MP3 (Probable steroid-binding protein 3), Arabidopsis thaliana [Q9SK39]

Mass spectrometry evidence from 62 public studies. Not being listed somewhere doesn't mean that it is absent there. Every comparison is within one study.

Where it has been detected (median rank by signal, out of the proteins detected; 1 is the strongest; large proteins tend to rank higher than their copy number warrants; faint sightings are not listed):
leaf trichomes; no. 88 of 940 (1 study)
dry seed; no. 260 of 2800 (1 study)
leaf; no. 480 of 2500 (15 studies, middle half 330 to 630)
leaf epidermis; no. 650 of 3700 (1 study)
leaf epidermis (Arabidopsis thaliana with Fusarium graminearum); no. 640 of 3600 (1 study)
seedling; no. 700 of 4100 (18 studies, middle half 360 to 1200)
seed; no. 780 of 4600 (2 studies, 600 to 960)
root; no. 1100 of 5500 (6 studies, 430 to 2500)
whole plant; no. 1100 of 4600 (5 studies, 490 to 2000)
cultured cells; no. 1400 of 5100 (2 studies, 1200 to 1700)
shoot; no. 1600 of 5200 (4 studies, 1100 to 3400)
embryo; no. 1200 of 1900 (1 study)
rosette; no. 2000 of 3800 (3 studies, 1700 to 2500)
cell suspension culture; no. 2700 of 4800 (1 study)

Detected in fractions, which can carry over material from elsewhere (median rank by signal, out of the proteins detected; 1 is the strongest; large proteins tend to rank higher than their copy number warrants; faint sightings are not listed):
leaf apoplast, apoplastic fluid (Arabidopsis thaliana with Albugo laibachii); no. 140 of 2000 (1 study)
germinating seed, heat-stable proteome; no. 71 of 490 (1 study)
seedling, heat-stable proteome; no. 97 of 650 (1 study)
seed, heat-stable proteome; no. 62 of 250 (1 study)
leaf apoplast, apoplastic fluid (Arabidopsis thaliana with Albugo candida); no. 230 of 2000 (1 study)
leaf apoplast, apoplastic fluid; no. 220 of 1800 (1 study)
hypocotyl, cytosol; no. 410 of 2900 (1 study)
leaf, apoplastic fluid; no. 310 of 1300 (1 study)
seed, monosomes; no. 1800 of 6300 (1 study)

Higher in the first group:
rosettes of Arabidopsis thaliana Col-0 plants grown in 12 h light/12 h dark; 90 min twilight vs 0 min twilight in wild type: 1.6-fold (n=4)
seedlings of Arabidopsis thaliana Col-0; 150 mM NaCl for 2 days vs untreated, in Col-0: 1.8-fold (n=3)
6-day-old Arabidopsis thaliana Col-0 seedlings; lincomycin vs untreated, in Col-0: 3-fold (n=3)
Arabidopsis thaliana cell suspension cultures; light-grown vs dark-grown: 1.6-fold (n=4)

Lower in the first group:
Arabidopsis thaliana suspension cell cultures; phosphate vs phosphate-starved: 2.8-fold (n=4)
Arabidopsis thaliana suspension cell cultures; phosphite vs phosphate-starved: 3.6-fold (n=4)
leaves of mature rosette of Arabidopsis thaliana; ciaf1-1 mutant vs wild type Col-0: 1.3-fold (n=2)
rosette leaves of hydroponically grown Arabidopsis thaliana Col-0 plants; simultaneous copper and iron deficiency vs control: 1.5-fold (n=4)
leaves of hydroponically grown Arabidopsis thaliana Col-0 wild-type plants; cold (5 °C, 7 days) at low light vs 20 °C at standard light, both with dexamethasone: 2.3-fold
leaves of 5-week-old Arabidopsis thaliana Col-0 plants; 8 h high light vs normal light: 1.8-fold (n=4)
axenic Arabidopsis thaliana seedlings grown in vitro for 24 days; chs5 mutant vs Col-0 wild type, both mock-inoculated: 3.8-fold (n=3)
whole Arabidopsis thaliana plants; var1-1 mutant vs wild type, under cold stress at 12 °C: 1.6-fold (n=3)

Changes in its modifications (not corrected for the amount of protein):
K35 ubiquitination (K-ε-GG) (Q9SK39): 10-day-old Arabidopsis thaliana seedlings; dexamethasone (10 µM, 6 h, VND7 induction) vs mock, in VND7-VP16-GR line: 1.6-fold lower (n=4)